# Grm8, Metabotropic glutamate receptor 8 in Mus musculus [P47743]

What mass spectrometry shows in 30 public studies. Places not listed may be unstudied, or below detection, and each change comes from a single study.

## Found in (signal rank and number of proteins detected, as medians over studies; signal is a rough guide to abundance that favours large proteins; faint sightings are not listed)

- frontal cortex | rank 2000 of 5400 (2 studies, 1700 to 2300)
- thalamus | rank 2600 of 8800 (1 study)
- striatum | rank 2400 of 7800 (3 studies, 2000 to 3100)
- cortex | rank 2000 of 4200 (1 study)
- hippocampus | rank 3100 of 6300 (4 studies, 2700 to 5800)
- cerebral cortex | rank 3600 of 6600 (3 studies, 3400 to 4100)
- prefrontal cortex | rank 3500 of 6200 (3 studies, 3400 to 3500)
- dentate gyrus | rank 3000 of 4700 (1 study)
- retina | rank 3900 of 7300 (1 study)
- brain | rank 4000 of 7200 (12 studies, middle half 3700 to 4500)
- pluripotent stem cells | rank 4200 of 7000 (1 study)
- spinal cord | rank 4300 of 6900 (1 study)

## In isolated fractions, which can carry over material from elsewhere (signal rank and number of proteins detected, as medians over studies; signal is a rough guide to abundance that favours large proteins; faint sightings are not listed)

- striatum, synaptosomes | rank 1900 of 7800 (1 study)

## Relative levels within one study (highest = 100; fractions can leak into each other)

- brain 100, liver 32, kidney 30
- striatum 100, tectum 89, frontal cortex 74, olfactory bulb 54, down to cerebellum 33

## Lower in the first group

- hippocampus of adult male C57BL/6N mice | pilocarpine-induced status epilepticus vs mock treatment, both 24 h after, diazepam given to both | 1.3-fold (n=4)

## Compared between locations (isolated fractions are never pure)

- Mus musculus | cerebellum vs frontal cortex | 2.3-fold lower (n=8)
- Mus musculus | kidney vs brain | 3.4-fold lower (n=2)
- Mus musculus | liver vs brain | 3.2-fold lower (n=2)